BT_2566, HIT family protein in Bacteroides thetaiotaomicron

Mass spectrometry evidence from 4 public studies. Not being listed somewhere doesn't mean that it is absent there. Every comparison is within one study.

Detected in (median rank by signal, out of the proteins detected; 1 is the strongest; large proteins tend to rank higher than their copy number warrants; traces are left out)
- cultured cells (Bacteroides thetaiotaomicron with Agathobacter rectalis)  rank 360 of 2000 (1 study)
- cultured cells  rank 390 of 1900 (4 studies, 280 to 520)

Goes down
- ppGpp0 in rokA deletion vs rokA deletion alone [whole cells of Bacteroides thetaiotaomicron VPI-5482]: 1.6-fold (n=5)